ppgL Periplasmic gluconolactonase, PpgL in Pseudomonas aeruginosa

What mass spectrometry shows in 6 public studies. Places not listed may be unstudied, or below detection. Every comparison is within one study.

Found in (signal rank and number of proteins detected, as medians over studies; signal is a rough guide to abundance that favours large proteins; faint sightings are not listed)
- cultured cells — no. 1100 of 3500 (6 studies, 220 to 2200)
- cultured cells (Pseudomonas aeruginosa with Pseudomonas phage phiKZ) — no. 2200 of 3300 (1 study)

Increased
- hydrogen peroxide (2 h) vs untreated 2 h control [Pseudomonas aeruginosa clinical isolate LESB58 grown in cation-adjusted Mueller-Hinton broth]: 1.7-fold (n=4)

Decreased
- aztreonam (4 h) vs untreated 4 h control [Pseudomonas aeruginosa clinical isolate LESB58 grown in cation-adjusted Mueller-Hinton broth]: 2.5-fold (n=4)
- piperacillin (4 h) vs untreated 4 h control [Pseudomonas aeruginosa clinical isolate LESB58 grown in cation-adjusted Mueller-Hinton broth]: 3.5-fold (n=4)